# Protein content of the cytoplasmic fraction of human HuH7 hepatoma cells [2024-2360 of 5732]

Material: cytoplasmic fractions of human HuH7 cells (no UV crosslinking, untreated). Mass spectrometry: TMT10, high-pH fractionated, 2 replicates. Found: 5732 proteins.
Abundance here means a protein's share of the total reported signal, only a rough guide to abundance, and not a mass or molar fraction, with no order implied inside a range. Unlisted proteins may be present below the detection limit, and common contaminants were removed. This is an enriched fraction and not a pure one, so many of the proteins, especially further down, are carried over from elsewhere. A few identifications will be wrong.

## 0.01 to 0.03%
Symbol	Accession	Description
ABLIM1	O14639	Actin-binding LIM protein 1
ACAP2	C9J8L1	Arf-GAP with coiled-coil, ANK repeat and PH domain-containing protein 2
ACBD5	B7Z2R7	Acyl-CoA-binding domain-containing protein 5
ACOT9	Q9Y305	Acyl-coenzyme A thioesterase 9, mitochondrial
ACOX1	Q15067	Peroxisomal acyl-coenzyme A oxidase 1
ACOX3	O15254	Peroxisomal acyl-coenzyme A oxidase 3
ACSF2	E9PF16	Acyl-CoA synthetase family member 2, mitochondrial
ADK	P55263	Adenosine kinase
AGPAT3	Q9NRZ7	1-acyl-sn-glycerol-3-phosphate acyltransferase gamma
AKT2	P31751	RAC-beta serine/threonine-protein kinase
ALDH16A1	Q8IZ83	Aldehyde dehydrogenase family 16 member A1
ALG1	Q9BT22	Chitobiosyldiphosphodolichol beta-mannosyltransferase
ALYREF	E9PB61	THO complex subunit 4
ANAPC7	Q9UJX3	Anaphase-promoting complex subunit 7
AP3M1	Q9Y2T2	AP-3 complex subunit mu-1
APAF1	C9JLV4	Apoptotic protease-activating factor 1
ARFGAP1	Q8N6T3	ADP-ribosylation factor GTPase-activating protein 1
ARHGEF10L	Q9HCE6	Rho guanine nucleotide exchange factor 10-like protein
ARL6IP4	A0A0C4DG62	ADP-ribosylation factor-like protein 6-interacting protein 4
ASCC1	Q8N9N2	Activating signal cointegrator 1 complex subunit 1
ATG7	O95352	Ubiquitin-like modifier-activating enzyme ATG7
ATG9A	Q7Z3C6	Autophagy-related protein 9A
ATP5J2	G3V325	Protein ATP5J2-PTCD1
ATP5MG	O75964	ATP synthase F(0) complex subunit g, mitochondrial
BCAR1	P56945	Breast cancer anti-estrogen resistance protein 1
BNIP1	Q12981	Vesicle transport protein SEC20
BROX	Q5VW32	BRO1 domain-containing protein BROX
BUB1	O43683	Mitotic checkpoint serine/threonine-protein kinase BUB1
C2CD5	Q86YS7	C2 domain-containing protein 5
C9orf78	Q9NZ63	Splicing factor C9orf78
CAB39	Q9Y376	Calcium-binding protein 39
CALM1	P62158	Calmodulin
CAMK2D	Q13557	Calcium/calmodulin-dependent protein kinase type II subunit delta
CASC3	O15234	Protein CASC3
CAVIN1	Q6NZI2	Caveolae-associated protein 1
CBFB	Q13951	Core-binding factor subunit beta
CBX5	P45973	Chromobox protein homolog 5
CDC27	G5EA36	Cell division cycle 27, isoform CRA_c
CDK12	Q9NYV4	Cyclin-dependent kinase 12
CFL2	Q9Y281	Cofilin-2
CHD8	Q9HCK8	Chromodomain-helicase-DNA-binding protein 8
CHEK2	O96017	Serine/threonine-protein kinase Chk2
CHID1	Q9BWS9	Chitinase domain-containing protein 1
CHUK	O15111	Inhibitor of nuclear factor kappa-B kinase subunit alpha
CNP	P09543	2',3'-cyclic-nucleotide 3'-phosphodiesterase
COG7	P83436	Conserved oligomeric Golgi complex subunit 7
COPE	M0QXB4	Coatomer protein complex, subunit epsilon, isoform CRA_g
COPS5	Q92905	COP9 signalosome complex subunit 5
CPPED1	Q9BRF8	Serine/threonine-protein phosphatase CPPED1
CPSF1	Q10570	Cleavage and polyadenylation specificity factor subunit 1
CPSF7	F5H669	Cleavage and polyadenylation-specificity factor subunit 7
CPVL	Q9H3G5	Probable serine carboxypeptidase CPVL
CSNK1A1	P48729	Casein kinase I isoform alpha
CSNK2B	P67870	Casein kinase II subunit beta
CYCS	C9JFR7	Cytochrome c
CYFIP1	Q7L576	Cytoplasmic FMR1-interacting protein 1
CYRIB	Q9NUQ9	CYFIP-related Rac1 interactor B
DAB2	P98082	Disabled homolog 2
DCTN2	Q13561	Dynactin subunit 2
DCUN1D1	Q96GG9	DCN1-like protein 1
DCUN1D5	Q9BTE7	DCN1-like protein 5
DDX27	Q96GQ7	Probable ATP-dependent RNA helicase DDX27
DDX54	Q8TDD1	ATP-dependent RNA helicase DDX54
DECR1	Q16698	2,4-dienoyl-CoA reductase [(3E)-enoyl-CoA-producing], mitochondrial
DHX34	Q14147	Probable ATP-dependent RNA helicase DHX34
DNAJC11	Q5TH61	DnaJ homolog subfamily C member 11
E9PSI1	E9PSI1	Transmembrane 9 superfamily member
EAPP	A0A087X060	E2F-associated phosphoprotein
EBNA1BP2	H7C2Q8	EBNA1 binding protein 2, isoform CRA_d
EDEM3	Q9BZQ6	ER degradation-enhancing alpha-mannosidase-like protein 3
EEF2K	O00418	Eukaryotic elongation factor 2 kinase
ELMOD2	D6RBS5	ELMO domain-containing protein 2
EPB41	P11171	Protein 4.1
EPCAM	B5MCA4	Epithelial cell adhesion molecule
EPHX2	E5RFH6	Bifunctional epoxide hydrolase 2
EPS15	P42566	Epidermal growth factor receptor substrate 15
ERCC3	P19447	General transcription and DNA repair factor IIH helicase/translocase subunit XPB
ESD	P10768	S-formylglutathione hydrolase
EXOC6	E7EW84	Exocyst complex component 6
FADS1	O60427	Acyl-CoA (8-3)-desaturase
FAT1	A0A087WVP1	Protocadherin Fat 1
FECH	P22830	Ferrochelatase, mitochondrial
FLAD1	Q8NFF5	FAD synthase
FTO	Q9C0B1	Alpha-ketoglutarate-dependent dioxygenase FTO
GAS2	O43903	Growth arrest-specific protein 2
GCDH	Q92947	Glutaryl-CoA dehydrogenase, mitochondrial
GIPC1	O14908	PDZ domain-containing protein GIPC1
GIT1	A0A0C4DGN6	ARF GTPase-activating protein GIT1
GLB1	P16278	Beta-galactosidase
GMPPA	Q96IJ6	Mannose-1-phosphate guanylyltransferase regulatory subunit alpha
GNB1	P62873	Guanine nucleotide-binding protein G(I)/G(S)/G(T) subunit beta-1
GNPDA1	P46926	Glucosamine-6-phosphate deaminase 1
GOLGA1	Q92805	Golgin subfamily A member 1
GPALPP1	A0A0A0MRI1	GPALPP motifs-containing protein 1
GSDME	O60443	Gasdermin-E
GTF3C1	Q12789	General transcription factor 3C polypeptide 1
GTPBP1	O00178	GTP-binding protein 1
H1-10	Q92522	Histone H1.10
H3BMM5	H3BMM5	Vacuolar protein sorting-associated protein 33A
H3C1	P68431	Histone H3.1
HAUS6	Q7Z4H7	HAUS augmin-like complex subunit 6
HERC4	Q5GLZ8	Probable E3 ubiquitin-protein ligase HERC4
HMGCR	P04035	3-hydroxy-3-methylglutaryl-coenzyme A reductase
HN1L	A6NGP5	Hematological and neurological-expressed 1-like protein
HNRNPH3	P31942	Heterogeneous nuclear ribonucleoprotein H3
HPF1	Q9NWY4	Histone PARylation factor 1
HSD17B2	P37059	17-beta-hydroxysteroid dehydrogenase type 2
HSDL1	Q3SXM5	Inactive hydroxysteroid dehydrogenase-like protein 1
IDI1	Q13907	Isopentenyl-diphosphate Delta-isomerase 1
INF2	Q27J81	Inverted formin-2
INSR	P06213	Insulin receptor
IQGAP3	Q86VI3	Ras GTPase-activating-like protein IQGAP3
IRAK4	Q9NWZ3	Interleukin-1 receptor-associated kinase 4
ITGA5	P08648	Integrin alpha-5
IVD	A0A0A0MT83	Isovaleryl-CoA dehydrogenase, mitochondrial
JUP	P14923	Junction plakoglobin
KPNA1	P52294	Importin subunit alpha-5
KPNA6	O60684	Importin subunit alpha-7
L1RE1	Q9UN81	LINE-1 retrotransposable element ORF1 protein
LYAR	Q9NX58	Cell growth-regulating nucleolar protein
LYRM4	Q9HD34	LYR motif-containing protein 4
M6PR	P20645	Cation-dependent mannose-6-phosphate receptor
MAIP1	Q8WWC4	m-AAA protease-interacting protein 1, mitochondrial
MAN2B1	O00754	Lysosomal alpha-mannosidase
MAP1S	Q66K74	Microtubule-associated protein 1S
MAP2	P11137	Microtubule-associated protein 2
MAP2K7	O14733	Dual specificity mitogen-activated protein kinase kinase 7
MAP3K7	O43318	Mitogen-activated protein kinase kinase kinase 7
MAPRE2	Q15555	Microtubule-associated protein RP/EB family member 2
MARK3	P27448	MAP/microtubule affinity-regulating kinase 3
MCAM	P43121	Cell surface glycoprotein MUC18
MCCC1	Q96RQ3	Methylcrotonoyl-CoA carboxylase subunit alpha, mitochondrial
ME2	P23368	NAD-dependent malic enzyme, mitochondrial
MEPCE	Q7L2J0	7SK snRNA methylphosphate capping enzyme
METTL3	A0A0G2JH39	N6-adenosine-methyltransferase 70 kDa subunit
MIER1	Q8N108	Mesoderm induction early response protein 1
MKLN1	C9J7E8	Muskelin
MOGS	Q13724	Mannosyl-oligosaccharide glucosidase
MOSPD2	Q8NHP6	Motile sperm domain-containing protein 2
MRPL19	P49406	Large ribosomal subunit protein bL19m
MRPL24	Q96A35	Large ribosomal subunit protein uL24m
MRPL48	Q96GC5	Large ribosomal subunit protein mL48
MRPL9	Q9BYD2	Large ribosomal subunit protein bL9m
MRPS35	P82673	Small ribosomal subunit protein mS35
MRPS7	J3QLS3	28S ribosomal protein S7, mitochondrial
MSMO1	Q15800	Methylsterol monooxygenase 1
MT-CYB	P00156	Cytochrome b
MTAP	J3QSB7	Purine nucleoside phosphorylase
MTCH2	E9PIE4	Mitochondrial carrier homolog 2
MTM1	Q13496	Myotubularin
MTPAP	Q9NVV4	Poly(A) RNA polymerase, mitochondrial
NAGK	H7C286	N-acetyl-D-glucosamine kinase
NAPA	P54920	Alpha-soluble NSF attachment protein
NCAPD3	P42695	Condensin-2 complex subunit D3
NCBP1	Q09161	Nuclear cap-binding protein subunit 1
NCBP3	Q53F19	Nuclear cap-binding protein subunit 3
NCEH1	A0A0A0MTJ9	Neutral cholesterol ester hydrolase 1
NCOA2	Q15596	Nuclear receptor coactivator 2
NCSTN	Q92542	Nicastrin
NDUFB10	H3BPJ9	NADH dehydrogenase [ubiquinone] 1 beta subcomplex subunit 10
NEDD4	P46934	E3 ubiquitin-protein ligase NEDD4
NFATC2	Q13469	Nuclear factor of activated T-cells, cytoplasmic 2
NFS1	Q9Y697	Cysteine desulfurase
NHERF2	Q15599	Na(+)/H(+) exchange regulatory cofactor NHE-RF2
NHSL3	Q9P206	NHS-like protein 3
NIF3L1	Q9GZT8	NIF3-like protein 1
NOL9	Q5SY16	Polynucleotide 5'-hydroxyl-kinase NOL9
NOP56	O00567	Nucleolar protein 56
NR3C1	P04150	Glucocorticoid receptor
NRBF2	Q96F24	Nuclear receptor-binding factor 2
NUB1	H3BM14	NEDD8 ultimate buster 1
NUP37	Q8NFH4	Nucleoporin Nup37
OBI1	Q5W0B1	ORC ubiquitin ligase 1
OCLN	A0A0G2JMZ8	Occludin
OGT	O15294	UDP-N-acetylglucosamine--peptide N-acetylglucosaminyltransferase 110 kDa subunit
OPTN	Q96CV9	Optineurin
OSBPL11	Q9BXB4	Oxysterol-binding protein-related protein 11
OTUD7B	Q6GQQ9	OTU domain-containing protein 7B
OXSR1	O95747	Serine/threonine-protein kinase OSR1
P3H1	Q32P28	Prolyl 3-hydroxylase 1
PALM2AKAP2	Q9Y2D5	PALM2-AKAP2 fusion protein
PCCB	C9JQS9	Propionyl-CoA carboxylase beta chain, mitochondrial
PDCD10	C9J5C3	Programmed cell death protein 10
PDCL3	Q9H2J4	Phosducin-like protein 3
PDHX	O00330	Pyruvate dehydrogenase protein X component, mitochondrial
PDIA5	Q14554	Protein disulfide-isomerase A5
PECR	Q9BY49	Peroxisomal trans-2-enoyl-CoA reductase
PEG10	A0A087WUL4	Retrotransposon-derived protein PEG10
PEX3	P56589	Peroxisomal biogenesis factor 3
PHPT1	Q9NRX4	14 kDa phosphohistidine phosphatase
PIGG	Q5H8A4	GPI ethanolamine phosphate transferase 2, catalytic subunit
PIGS	Q96S52	GPI-anchor transamidase component PIGS
PIK3C3	A8MYT4	Phosphatidylinositol 3-kinase
PIK3R4	Q99570	Phosphoinositide 3-kinase regulatory subunit 4
PLCB3	Q01970	1-phosphatidylinositol 4,5-bisphosphate phosphodiesterase beta-3
PLS1	Q14651	Plastin-1
PMS1	P54277	PMS1 protein homolog 1
PNN	Q9H307	Pinin
POLE	F5H1D6	DNA polymerase
POLR2C	P19387	DNA-directed RNA polymerase II subunit RPB3
POLR3C	E9PHH9	DNA-directed RNA polymerase III subunit RPC3
PPIG	E9PG73	Peptidyl-prolyl cis-trans isomerase G
PPIP5K2	A0A087WZV0	Inositol hexakisphosphate and diphosphoinositol-pentakisphosphate kinase 2
PPM1A	P35813	Protein phosphatase 1A
PPM1B	O75688	Protein phosphatase 1B
PPM1F	B5MCT7	Protein phosphatase 1F
PPME1	Q9Y570	Protein phosphatase methylesterase 1
PPP3CA	Q08209	Protein phosphatase 3 catalytic subunit alpha
PPP4R3A	Q6IN85	Serine/threonine-protein phosphatase 4 regulatory subunit 3A
PPP6R2	O75170	Serine/threonine-protein phosphatase 6 regulatory subunit 2
PRKACA	P17612	cAMP-dependent protein kinase catalytic subunit alpha
PRKRA	O75569	Interferon-inducible double-stranded RNA-dependent protein kinase activator A
PRPF40A	O75400	Pre-mRNA-processing factor 40 homolog A
PRXL2A	Q9BRX8	Peroxiredoxin-like 2A
PSMA2	A0A024RA52	Proteasome subunit alpha type
PSMB4	P28070	Proteasome subunit beta type-4
PSMF1	Q5QPM7	Proteasome inhibitor PI31 subunit
PTGR1	Q14914	Prostaglandin reductase 1
PUS1	G8JLB3	tRNA pseudouridine synthase
PYM1	Q9BRP8	Partner of Y14 and mago
PYROXD1	Q8WU10	Pyridine nucleotide-disulfide oxidoreductase domain-containing protein 1
QRSL1	Q9H0R6	Glutamyl-tRNA(Gln) amidotransferase subunit A, mitochondrial
QTRT2	Q9H974	Queuine tRNA-ribosyltransferase accessory subunit 2
RAB24	Q969Q5	Ras-related protein Rab-24
RAB32	Q13637	Ras-related protein Rab-32
RABGGTB	P53611	Geranylgeranyl transferase type-2 subunit beta
RACGAP1	Q9H0H5	Rac GTPase-activating protein 1
RAD54L2	Q9Y4B4	Helicase ARIP4
RAI14	Q9P0K7	Ankycorbin
RALGPS2	Q86X27	Ras-specific guanine nucleotide-releasing factor RalGPS2
RAP1B	P61224	Ras-related protein Rap-1b
RBBP4	Q09028	Histone-binding protein RBBP4
RBBP7	Q16576	Histone-binding protein RBBP7
RBM14	Q96PK6	RNA-binding protein 14
RFC2	P35250	Replication factor C subunit 2
RIOK2	Q9BVS4	Serine/threonine-protein kinase RIO2
RNGTT	O60942	mRNA-capping enzyme
RNPEP	A6NKB8	Aminopeptidase B
ROS1	P08922	Proto-oncogene tyrosine-protein kinase ROS
RPA2	P15927	Replication protein A 32 kDa subunit
RPL36A	J3KQN4	60S ribosomal protein L36a
RSU1	Q15404	Ras suppressor protein 1
RTN4IP1	Q8WWV3	NAD(P)H oxidoreductase RTN4IP1, mitochondrial
RUFY3	Q7L099	Protein RUFY3
SAMM50	Q9Y512	Sorting and assembly machinery component 50 homolog
SCAMP1	O15126	Secretory carrier-associated membrane protein 1
SCD	O00767	Stearoyl-CoA desaturase
SEC24A	O95486	Protein transport protein Sec24A
SEPTIN11	Q9NVA2	Septin-11
SERINC1	Q9NRX5	Serine incorporator 1
SETD7	Q8WTS6	Histone-lysine N-methyltransferase SETD7
SH3GLB1	A0A087WW40	Endophilin-B1
SHANK2	Q9UPX8	SH3 and multiple ankyrin repeat domains protein 2
SHMT1	P34896	Serine hydroxymethyltransferase, cytosolic
SLC12A7	A0A0G2JNW7	Solute carrier family 12 member 7
SLC20A2	Q08357	Sodium-dependent phosphate transporter 2
SLC25A22	Q9H936	Mitochondrial glutamate carrier 1
SLC25A24	Q6NUK1	Mitochondrial adenyl nucleotide antiporter SLC25A24
SLC29A1	Q99808	Equilibrative nucleoside transporter 1
SLC38A10	Q9HBR0	Solute carrier family 38 member 10
SLC5A6	Q9Y289	Sodium-dependent multivitamin transporter
SLC6A6	A0A087WY96	Transporter
SLC7A5	Q01650	Large neutral amino acids transporter small subunit 1
SMAD4	K7EIU8	Mothers against decapentaplegic homolog
SMU1	Q2TAY7	WD40 repeat-containing protein SMU1
SNAPC4	Q5SXM2	snRNA-activating protein complex subunit 4
SNRPB2	P08579	U2 small nuclear ribonucleoprotein B''
SNX14	Q9Y5W7	Sorting nexin-14
SOAT1	P35610	Sterol O-acyltransferase 1
SOWAHC	Q53LP3	Ankyrin repeat domain-containing protein SOWAHC
SPDL1	Q96EA4	Protein Spindly
SQOR	Q9Y6N5	Sulfide:quinone oxidoreductase, mitochondrial
SQSTM1	Q13501	Sequestosome-1
SRP9	P49458	Signal recognition particle 9 kDa protein
SSH3	Q8TE77	Protein phosphatase Slingshot homolog 3
STAMBP	O95630	STAM-binding protein
STAT5B	P51692	Signal transducer and activator of transcription 5B
STK10	O94804	Serine/threonine-protein kinase 10
STK24	B4DR80	Serine/threonine-protein kinase 24
STK39	Q9UEW8	STE20/SPS1-related proline-alanine-rich protein kinase
STRIP1	Q5VSL9	Striatin-interacting protein 1
STX4	Q12846	Syntaxin-4
SUCLG1	P53597	Succinate--CoA ligase [ADP/GDP-forming] subunit alpha, mitochondrial
SUGP2	M0R2Z9	SURP and G-patch domain-containing protein 2
SULT1A1	P50225	Sulfotransferase 1A1
SUOX	P51687	Sulfite oxidase, mitochondrial
SYAP1	Q96A49	Synapse-associated protein 1
TARDBP	Q13148	TAR DNA-binding protein 43
TATDN1	Q6P1N9	Deoxyribonuclease TATDN1
TBCC	Q15814	Tubulin-specific chaperone C
TCEB2	B8ZZU8	Transcription elongation factor B (SIII), polypeptide 2 (18kDa, elongin B), isoform CRA_b
TERF2IP	Q9NYB0	Telomeric repeat-binding factor 2-interacting protein 1
TEX2	A0A087WVA8	Testis-expressed sequence 2 protein
TFE3	P19532	Transcription factor E3
THYN1	Q9P016	Thymocyte nuclear protein 1
TLN2	Q9Y4G6	Talin-2
TMED5	Q9Y3A6	Transmembrane emp24 domain-containing protein 5
TNPO1	Q92973	Transportin-1
TOM1	O60784	Target of Myb1 membrane trafficking protein
TP53BP1	A6NNK5	Tumor suppressor p53-binding protein 1
TP53BP2	Q13625	Apoptosis-stimulating of p53 protein 2
TRAF2	Q12933	TNF receptor-associated factor 2
TRIM25	Q14258	E3 ubiquitin/ISG15 ligase TRIM25
TRIP6	Q15654	Thyroid receptor-interacting protein 6
TSC2	H3BMQ0	Tuberin
TTI2	E5RIH5	TELO2-interacting protein 2
TTLL12	Q14166	Tubulin--tyrosine ligase-like protein 12
TTN	Q8WZ42	Titin
TTYH3	Q9C0H2	Protein tweety homolog 3
TUT7	Q5VYS8	Terminal uridylyltransferase 7
TXNDC9	O14530	Thioredoxin domain-containing protein 9
UBE2K	P61086	Ubiquitin-conjugating enzyme E2 K
UBE3C	Q15386	Ubiquitin-protein ligase E3C
USP34	Q70CQ2	Ubiquitin carboxyl-terminal hydrolase 34
VAMP8	Q9BV40	Vesicle-associated membrane protein 8
VAPB	O95292	Vesicle-associated membrane protein-associated protein B/C
VAV2	P52735	Guanine nucleotide exchange factor VAV2
VPS13A	Q96RL7	Intermembrane lipid transfer protein VPS13A
VPS29	F8VXU5	Vacuolar protein sorting-associated protein 29
VSNL1	P62760	Visinin-like protein 1
VTA1	A0A087WY55	Chromosome 6 open reading frame 55, isoform CRA_b
WBP4	O75554	WW domain-binding protein 4
WDFY1	Q8IWB7	WD repeat and FYVE domain-containing protein 1
WDHD1	O75717	WD repeat and HMG-box DNA-binding protein 1
WDR91	A4D1P6	WD repeat-containing protein 91
WIPF2	Q8TF74	WAS/WASL-interacting protein family member 2
XIAP	P98170	E3 ubiquitin-protein ligase XIAP
XPO6	Q96QU8	Exportin-6
YOD1	Q5VVQ6	Ubiquitin thioesterase OTU1
ZC2HC1A	Q96GY0	Zinc finger C2HC domain-containing protein 1A
ZC3H7B	Q9UGR2	Zinc finger CCCH domain-containing protein 7B
ZC3HC1	C9J0I9	Nuclear-interacting partner of ALK
ZFP36L2	A0A087WUU9	Zinc finger protein 36, C3H1 type-like 2
ZGPAT	Q8N5A5	Zinc finger CCCH-type with G patch domain-containing protein
ZNF598	H3BQQ2	Zinc finger protein 598
ZW10	O43264	Centromere/kinetochore protein zw10 homolog
ZZEF1	O43149	Zinc finger ZZ-type and EF-hand domain-containing protein 1